# Chlorocebus sabaeus UBX domain protein 7 (UBXN7)

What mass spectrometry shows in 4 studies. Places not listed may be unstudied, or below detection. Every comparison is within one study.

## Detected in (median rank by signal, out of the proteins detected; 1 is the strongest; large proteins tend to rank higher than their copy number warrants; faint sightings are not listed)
* COS-7 cells — rank 2300 of 7900 (1 study)
* Vero E6 cells — rank 2600 of 6100 (1 study)
* Vero E6 cells (Chlorocebus sabaeus with Severe acute respiratory syndrome coronavirus 2) — rank 2500 of 4400 (3 studies, 2400 to 2600)